**Mtbp (Mdm2-binding protein) in Mus musculus**

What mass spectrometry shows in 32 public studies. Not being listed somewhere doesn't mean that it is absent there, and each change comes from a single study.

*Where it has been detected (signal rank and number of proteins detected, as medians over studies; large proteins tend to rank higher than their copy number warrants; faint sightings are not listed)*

• BV-2 cells: rank 2800 of 6100 (2 studies, 2400 to 3200)
• B cells: rank 3300 of 7500 (1 study)
• ML-1 cells: rank 3500 of 7000 (1 study)
• embryonic stem cells: rank 3800 of 7000 (8 studies, middle half 3200 to 4200)
• spermatocytes: rank 3900 of 7000 (1 study)
• MIN6 cells: rank 4400 of 8300 (1 study)
• pluripotent stem cells: rank 4100 of 7000 (1 study)
• Th2 cells: rank 4200 of 7200 (1 study)
• B16-F10 cells: rank 4400 of 7400 (1 study)
• Th17 cells: rank 4100 of 6000 (1 study)
• round spermatids: rank 4500 of 7000 (1 study)
• blood progenitor cells: rank 5300 of 8300 (1 study)
• T cells: rank 5000 of 7400 (1 study)

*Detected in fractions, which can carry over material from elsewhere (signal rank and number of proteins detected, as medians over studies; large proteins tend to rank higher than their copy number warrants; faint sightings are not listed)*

• pluripotent stem cells, chromatin: rank 1700 of 5600 (1 study)
• embryonic stem cells, chromatin: rank 2100 of 7900 (1 study)

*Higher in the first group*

• LPS and IL-4 (24 h) vs naive [CD19+ B cells sorted from lymph nodes of adult C57BL/6 mice]: quantified only in LPS + IL-4 (n=3)
• anti-CD40 + IL-4 (40 h) vs naive [B cells purified from lymph nodes of adult C57BL/6 mice]: quantified only in CD40 + IL-4 (n=3)
• anti-IgM (40 h) vs naive [B cells purified from lymph nodes of adult C57BL/6 mice]: quantified only in IgM (n=3)
• anti-IgM + anti-CD40 (40 h) vs naive [B cells purified from lymph nodes of adult C57BL/6 mice]: quantified only in IgM + CD40 (n=3)
• anti-IgM + anti-CD40 + IL-4 (40 h) vs naive [B cells purified from lymph nodes of adult C57BL/6 mice]: quantified only in IgM + CD40 + IL-4 (n=3)
• anti-IgM + IL-4 (40 h) vs naive [B cells purified from lymph nodes of adult C57BL/6 mice]: quantified only in IgM + IL-4 (n=3)
• CD3/CD28 stimulation for 48 h vs not stimulated, Foxk1 knockout [CD8+ T cells from wild-type mice]: quantified only in KO 48 h (n=4)
• CYLD-deficient vs wild-type, day 4 of reprogramming [mouse embryonic fibroblasts and early iPSC colonies during reprogramming with Yamanaka factors]: 2x (n=3)
• 2i + LIF medium vs serum + LIF medium [chromatin purified by SPACE from 46C mouse embryonic stem cells]: 2.9x (n=2)
• round spermatids vs late diplotene spermatocytes [sorted male germ cells from mouse testis]: 2.6x (n=3)
• zygotene vs leptotene spermatocytes [sorted male germ cells from mouse testis]: 1.5x (n=3)

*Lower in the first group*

• Myc knockout vs control [splenic follicular B cells from mice, sorted and activated in culture with anti-IgM and IL-4 for 24 h]: 4.2x (n=3)
• rapamycin vs no rapamycin, both with anti-IgM + anti-CD40 + IL-4 [primary B cells from mouse lymph nodes, activated in culture]: quantified only in IgM+CD40+IL-4 (n=3)
• midostaurin (100 nM, 24 h) vs untreated [subcellular fractions of mouse Ba/F3 cells expressing FLT3-ITD in the juxtamembrane domain]: 3.3x (n=3)
• Compound 27 Elovl1 inhibitor (7 days) vs vehicle [membrane fraction of bone marrow cells from INR leukemic mice co-cultured with bone marrow endothelial cells]: quantified only in 7 d vehicle (n=3)
• 200 nM halofuginone (5 h) vs untreated, in eIF2α S/S cells [mouse embryonic fibroblasts with wild-type eIF2α (S/S)]: 1.4x (n=2)
• 200 nM halofuginone (5 h) vs untreated, in eIF2α A/A cells [mouse embryonic fibroblasts with non-phosphorylatable eIF2α (S51A, A/A)]: 1.4x (n=2)
• 24 h of epiblast-like cell induction vs untreated [mouse embryonic stem cells (E14TG2a) differentiated towards epiblast-like cells]: 1.5x (n=4)
• 48 h of epiblast-like cell induction vs untreated [mouse embryonic stem cells (E14TG2a) differentiated towards epiblast-like cells]: 1.9x (n=4)
• 72 h of epiblast-like cell induction vs untreated [mouse embryonic stem cells (E14TG2a) differentiated towards epiblast-like cells]: 5.2x (n=4)
• Ctu1 knockout vs control, both with 50 nM rapamycin [mouse EPP2 pancreatic cancer cells with doxycycline-induced Cas9]: 1.6x (n=5)
• Elp3 knockout vs control, both with 50 nM rapamycin [mouse EPP2 pancreatic cancer cells with doxycycline-induced Cas9]: 1.5x (n=5)
• 50 nM rapamycin (40 h) vs DMSO in Ctu1 knockout cells [mouse EPP2 pancreatic cancer cells with doxycycline-induced Cas9]: 1.5x (n=5)

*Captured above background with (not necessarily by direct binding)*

• H3K9me3-targeted ProtA-Turbo vs IgG-targeted control, in Suv39h wild-type cells [streptavidin pull-downs after antibody-targeted ProtA-Turbo biotinylation in mouse embryonic stem cells]: 3.9x (n=2)
• H3K9me3-targeted ProtA-Turbo vs IgG-targeted control, in Suv39h1/2 double knockout cells [streptavidin pull-downs after antibody-targeted ProtA-Turbo biotinylation in mouse embryonic stem cells]: 2.2x (n=3)

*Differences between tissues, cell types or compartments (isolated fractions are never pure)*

• nucleus vs whole cell input [mouse neural stem cells]: 2.3x higher (n=4)

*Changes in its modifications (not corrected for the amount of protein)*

• S633 phosphorylation (Q8BJS8): quizartinib (24 h) vs untreated [mouse Ba/F3 cells expressing FLT3-ITD with the insertion in the juxtamembrane domain]: 1.8x lower (n=4)
• S633 phosphorylation (Q8BJS8): 72 h of epiblast-like cell induction vs untreated [mouse embryonic stem cells (E14TG2a) differentiated towards epiblast-like cells]: 3.2x lower (n=4)